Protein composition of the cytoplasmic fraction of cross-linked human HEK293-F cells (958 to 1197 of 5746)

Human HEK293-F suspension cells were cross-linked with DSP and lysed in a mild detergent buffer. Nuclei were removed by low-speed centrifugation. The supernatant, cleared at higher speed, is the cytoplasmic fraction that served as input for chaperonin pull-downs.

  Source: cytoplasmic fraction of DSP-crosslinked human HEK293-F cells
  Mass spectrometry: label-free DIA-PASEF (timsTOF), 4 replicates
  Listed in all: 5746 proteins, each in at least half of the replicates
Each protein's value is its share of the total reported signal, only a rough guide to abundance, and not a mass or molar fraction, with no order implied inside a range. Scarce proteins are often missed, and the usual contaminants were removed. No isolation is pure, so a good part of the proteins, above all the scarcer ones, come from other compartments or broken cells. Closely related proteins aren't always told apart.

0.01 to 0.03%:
  ABHD10 [Q9NUJ1]  known location: mitochondrion
  ACACA [Q13085]  known location: cytoplasm and cytosol
  ACTN1 [P12814]  known location: cytoplasm and cytoskeleton
  ACTR10 [Q9NZ32]  known location: cytoplasm and cytoskeleton
  ACYP1 [P07311]
  ADI1 [Q9BV57]  known location: cytoplasm and nucleus
  ADPRS [Q9NX46]  known location: nucleus and cytoplasm
  ADRM1 [Q16186]  known location: cytoplasm and nucleus
  AGPS [O00116]  known location: peroxisome
  AIFM1 [O95831]  known location: mitochondrion and cytoplasm
  AIMP1 [Q12904]  known location: nucleus and cytoplasm
  ALDOC [P09972]
  ALYREF [Q86V81]  known location: nucleus and cytoplasm
  ANXA11 [P50995]  known location: cytoplasm and melanosome
  ANXA3 [P12429]
  AP1B1 [Q10567]  known location: Golgi and cytoplasmic vesicle
  AP1G1 [O43747]  known location: Golgi and cytoplasmic vesicle
  AP2M1 [Q96CW1]  known location: cell membrane and membrane
  AP3D1 [O14617]  known location: cytoplasm and Golgi
  ARPC3 [O15145]  known location: cytoplasm and cytoskeleton
  ARPC5L [Q9BPX5]  known location: cytoplasm and cytoskeleton
  BCCIP [Q9P287]  known location: nucleus and cytoplasm
  BLVRB [P30043]  known location: cytoplasm
  BROX [Q5VW32]  known location: nucleus
  BSG [P35613]  known location: melanosome and cell membrane
  CAPN1 [P07384]  known location: cytoplasm and cell membrane
  CAPN2 [P17655]  known location: cytoplasm and cell membrane
  CAST [A0A0C4DGB5]
  CBX3 [Q13185]  known location: nucleus
  CCDC43 [Q96MW1]
  CD2AP [Q9Y5K6]  known location: cytoplasm and cytoskeleton
  CDK5 [Q00535]  known location: cytoplasm and nucleus
  CDV3 [Q9UKY7]  known location: cytoplasm
  CHMP4B [Q9H444]  known location: cytoplasm and cytosol
  CIAO1 [O76071]  known location: cytoplasm
  CISD2 [Q8N5K1]  known location: endoplasmic reticulum and mitochondrion
  CKAP5 [Q14008]  known location: cytoplasm and cytoskeleton
  CKMT1A [P12532]  known location: mitochondrion
  CLTA [P09496]  known location: cytoplasmic vesicle membrane and membrane
  CNDP2 [Q96KP4]  known location: cytoplasm
  COL2A1 [P02458]  known location: secreted and extracellular space
  COLGALT1 [Q8NBJ5]  known location: endoplasmic reticulum
  COPG2 [Q9UBF2]  known location: cytoplasm and cytosol
  COPS2 [P61201]  known location: cytoplasm and nucleus
  COPS7B [Q9H9Q2]  known location: cytoplasm and nucleus
  CPD [O75976]  known location: cell membrane
  CPOX [P36551]  known location: mitochondrion
  CPT1A [P50416]  known location: mitochondrion
  CRKL [P46109]
  CRYZ [Q08257]  known location: cytoplasm
  CTSB [P07858]  known location: lysosome and melanosome
  CTTN [Q14247]  known location: cytoplasm and cytoskeleton
  CTU2 [Q2VPK5]  known location: cytoplasm
  DARS2 [Q6PI48]  known location: mitochondrion
  DCTN1 [E7EX90]
  DDX17 [Q92841]  known location: nucleus and nucleolus
  DDX19A [Q9NUU7]  known location: cytoplasm and nucleus
  DDX21 [Q9NR30]  known location: nucleus and nucleolus
  DIAPH1 [O60610]  known location: cell membrane and cell projection
  DLG3 [Q92796]
  DNAJA2 [O60884]  known location: membrane
  DNAJB1 [P25685]  known location: cytoplasm and nucleus
  DNAJC9 [Q8WXX5]  known location: nucleus and cytoplasm
  DUSP3 [P51452]  known location: nucleus and cytoplasm
  EDF1 [O60869]  known location: cytoplasm and nucleus
  EI24 [O14681]  known location: nucleus and cytoplasm
  EIF1 [P41567]  known location: cytoplasm
  EIF2A [Q9BY44]
  EIF2AK2 [P19525]  known location: cytoplasm and nucleus
  ELAC2 [Q9BQ52]  known location: mitochondrion and nucleus
  ELOC [Q15369]  known location: nucleus
  ELP3 [Q9H9T3]  known location: cytoplasm and nucleus
  ENAH [Q8N8S7]  known location: cytoplasm and cytoskeleton
  EPN1 [Q9Y6I3]  known location: cytoplasm and cell membrane
  ERLIN2 [O94905]  known location: endoplasmic reticulum
  ESYT1 [Q9BSJ8]  known location: endoplasmic reticulum and cell membrane
  EWSR1 [Q01844]  known location: nucleus and cytoplasm
  FAF1 [Q9UNN5]  known location: nucleus
  FAH [P16930]
  FBXO22 [Q8NEZ5]  known location: cytoplasm and nucleus
  FDFT1 [P37268]  known location: endoplasmic reticulum
  FERMT2 [Q96AC1]  known location: cytoplasm and cell cortex
  FH [P07954]  known location: mitochondrion and cytoplasm
  FLNC [Q14315]  known location: cytoplasm and membrane
  FUBP1 [Q96AE4]  known location: nucleus
  FUS [P35637]  known location: nucleus
  GAA [P10253]  known location: lysosome
  GAPVD1 [Q14C86]  known location: membrane and endosome
  GGCT [O75223]
  GGH [Q92820]  known location: secreted and extracellular space
  GLA [P06280]  known location: lysosome
  GM2A [P17900]  known location: lysosome
  GMDS [O60547]
  GNB2 [P62879]  known location: cytoplasm and perinuclear region
  GNPNAT1 [Q96EK6]  known location: Golgi and endosome membrane
  GPKOW [Q92917]  known location: nucleus
  GRB2 [P62993]  known location: nucleus and cytoplasm
  GSK3B [P49841]  known location: cytoplasm and nucleus
  GSPT2 [Q8IYD1]  known location: cytoplasm
  H1-4 [P10412]  known location: nucleus and chromosome
  HADHA [P40939]  known location: mitochondrion
  HADHB [P55084]  known location: mitochondrion and endoplasmic reticulum
  HAGH [H3BPK3]
  HDDC2 [Q7Z4H3]
  HEATR5B [Q9P2D3]  known location: cytoplasm and perinuclear region
  HEBP1 [Q9NRV9]  known location: cytoplasm
  HEXA [P06865]  known location: lysosome
  HGS [O14964]  known location: cytoplasm and early endosome membrane
  HNRNPA0 [A0ABB0MN55]
  HNRNPA3 [P51991]  known location: nucleus
  HSPB1 [P04792]  known location: cytoplasm and nucleus
  IDE [P14735]  known location: cytoplasm and cytosol
  IDH3B [O43837]  known location: mitochondrion
  IFT25 [Q9Y547]  known location: cell projection and cilium
  IMPA1 [P29218]  known location: cytoplasm
  KPNA6 [O60684]
  LANCL1 [O43813]  known location: cytoplasm and cell membrane
  LASP1 [Q14847]  known location: cytoplasm and cell cortex
  LGALS3BP [Q08380]  known location: secreted and extracellular space
  LONP1 [K7EJE8]
  LSM6 [P62312]  known location: cytoplasm and nucleus
  LSS [P48449]  known location: endoplasmic reticulum
  LYPLA1 [O75608]  known location: cytoplasm and cell membrane
  M6PR [P20645]  known location: lysosome
  MAP4K4 [G5E948]
  MAPK1 [P28482]  known location: cytoplasm and cytoskeleton
  MAPK14 [Q16539]  known location: cytoplasm and nucleus
  MESD [Q14696]  known location: endoplasmic reticulum
  METAP2 [P50579]  known location: cytoplasm
  MID1 [O15344]  known location: cytoplasm and cytoskeleton
  MINPP1 [Q9UNW1]  known location: endoplasmic reticulum and secreted
  MMUT [P22033]  known location: mitochondrion and cytoplasm
  MON2 [Q7Z3U7]  known location: early endosome membrane
  MPI [P34949]  known location: cytoplasm
  MRI1 [Q9BV20]  known location: nucleus and cytoplasm
  MSH6 [P52701]  known location: nucleus and chromosome
  MTR [Q99707]  known location: cytoplasm
  MYDGF [Q969H8]  known location: secreted and endoplasmic reticulum
  MYO6 [A0A0A0MRM8]
  NCAPH [Q15003]  known location: nucleus and cytoplasm
  NCLN [Q969V3]  known location: endoplasmic reticulum
  NCSTN [Q92542]  known location: membrane and cytoplasmic vesicle membrane
  NOB1 [Q9ULX3]  known location: nucleus
  NPC2 [P61916]  known location: secreted and endoplasmic reticulum
  NPLOC4 [Q8TAT6]  known location: cytoplasm and cytosol
  NRDC [O43847]  known location: mitochondrion and cell projection
  NSFL1C [Q9UNZ2]  known location: nucleus and Golgi
  NUP43 [Q8NFH3]  known location: chromosome and centromere
  OXCT1 [P55809]  known location: mitochondrion
  P3H1 [Q32P28]  known location: endoplasmic reticulum and secreted
  PCBD1 [P61457]  known location: cytoplasm and nucleus
  PDCD10 [Q9BUL8]  known location: cytoplasm and Golgi
  PDCD2L [Q9BRP1]
  PDCD4 [Q53EL6]  known location: nucleus and cytoplasm
  PDCD6 [O75340]  known location: endoplasmic reticulum and cytoplasmic vesicle
  PDCL3 [Q9H2J4]  known location: cytoplasm and perinuclear region
  PDE12 [Q6L8Q7]  known location: mitochondrion
  PDLIM3 [Q53GG5]  known location: cytoplasm and myofibril
  PDXK [O00764]  known location: cytoplasm and cytosol
  PEPD [P12955]
  PGM3 [O95394]
  PKN1 [Q16512]  known location: cytoplasm and nucleus
  PLCG1 [P19174]  known location: cell projection and lamellipodium
  PMPCA [Q10713]  known location: mitochondrion
  PMPCB [O75439]  known location: mitochondrion
  PMVK [Q15126]  known location: cytoplasm and cytosol
  PNPO [Q9NVS9]
  PPIH [O43447]  known location: nucleus and cytoplasm
  PPIL1 [Q9Y3C6]  known location: nucleus
  PPP1CB [P62140]  known location: cytoplasm and nucleus
  PPP1R7 [Q15435]  known location: nucleus
  PPP2R5D [Q14738]  known location: cytoplasm and nucleus
  PPP3CA [Q08209]  known location: cytoplasm and cell membrane
  PPP6C [O00743]  known location: mitochondrion and cytoplasm
  PRAF2 [O60831]  known location: endosome membrane
  PRDX5 [P30044]  known location: mitochondrion and cytoplasm
  PRPF19 [Q9UMS4]  known location: nucleus and nucleoplasm
  PRRC1 [Q96M27]  known location: Golgi and cytoplasm
  PSMB7 [Q99436]  known location: cytoplasm and nucleus
  PSMD9 [O00233]
  PSMF1 [Q92530]  known location: cytoplasm and endoplasmic reticulum
  PTGR1 [Q14914]  known location: cytoplasm
  PURA [Q00577]  known location: nucleus
  PYGB [P11216]
  QDPR [P09417]
  RAB11FIP5 [Q9BXF6]  known location: cytoplasm and recycling endosome membrane
  RELCH [A0A2R8Y566]
  RIMOC1 [A6NDU8]  known location: cytoplasm and cytosol
  RPS27L [Q71UM5]
  RTCA [O00442]  known location: nucleus and nucleoplasm
  RTN3 [O95197]  known location: endoplasmic reticulum and Golgi
  SACM1L [Q9NTJ5]  known location: endoplasmic reticulum and Golgi
  SDCBP [O00560]  known location: cell junction and focal adhesion
  SEPHS1 [P49903]  known location: cell membrane and nucleus
  SF1 [H7C561]
  SFN [P31947]  known location: cytoplasm and nucleus
  SH3GLB1 [Q9Y371]  known location: cytoplasm and Golgi
  SHPK [Q9UHJ6]  known location: cytoplasm
  SMAP1 [Q8IYB5]  known location: cell membrane
  SMC2 [O95347]  known location: nucleus and cytoplasm
  SMS [P52788]
  SNRNP70 [P08621]  known location: nucleus and nucleoplasm
  SNRPA1 [P09661]  known location: nucleus
  SNX3 [O60493]  known location: early endosome and cytoplasmic vesicle
  SPTAN1 [A0A994J6W3]
  SPTBN1 [Q01082]  known location: cytoplasm and cytoskeleton
  SRP19 [P09132]  known location: cytoplasm and nucleus
  SRP54 [P61011]  known location: nucleus and cytoplasm
  SRP9 [P49458]  known location: cytoplasm
  SRPRB [Q9Y5M8]  known location: endoplasmic reticulum
  SSRP1 [Q08945]  known location: nucleus and nucleolus
  STX7 [O15400]  known location: early endosome membrane
  SYNGR1 [O43759]  known location: cytoplasmic vesicle and secretory vesicle
  TBCD [Q9BTW9]  known location: cell junction and tight junction
  TBCE [Q15813]  known location: cytoplasm and cytoskeleton
  TES [Q9UGI8]  known location: cytoplasm and cell junction
  THOP1 [P52888]  known location: cytoplasm
  TIAL1 [Q01085]  known location: nucleus and cytoplasm
  TIGAR [Q9NQ88]  known location: cytoplasm and nucleus
  TMCO1 [Q9UM00]  known location: endoplasmic reticulum and Golgi
  TRAPPC3 [O43617]  known location: Golgi and endoplasmic reticulum
  TSNAX [Q99598]  known location: cytoplasm and perinuclear region
  TSR1 [Q2NL82]  known location: nucleus and nucleolus
  TUBG1 [P23258]  known location: cytoplasm and cytoskeleton
  TWF2 [Q6IBS0]  known location: cytoplasm and cytoskeleton
  TXNDC12 [O95881]  known location: endoplasmic reticulum
  TYMS [P04818]  known location: nucleus and cytoplasm
  UBA3 [Q8TBC4]
  UBA6 [A0AVT1]
  UBE2I [P63279]  known location: nucleus and cytoplasm
  UBE2K [P61086]  known location: cytoplasm
  UBE2O [Q9C0C9]  known location: cytoplasm and nucleus
  UCHL5 [Q9Y5K5]  known location: cytoplasm and nucleus
  UFD1 [Q92890]  known location: nucleus and cytoplasm
  UGGT1 [Q9NYU2]  known location: endoplasmic reticulum
  UNC45A [Q9H3U1]  known location: cytoplasm and perinuclear region
  USP14 [P54578]  known location: cytoplasm and cell membrane
  VPS29 [Q9UBQ0]  known location: cytoplasm and membrane
  XPO5 [Q9HAV4]  known location: nucleus and cytoplasm
  ZYX [Q15942]  known location: cytoplasm and cytoskeleton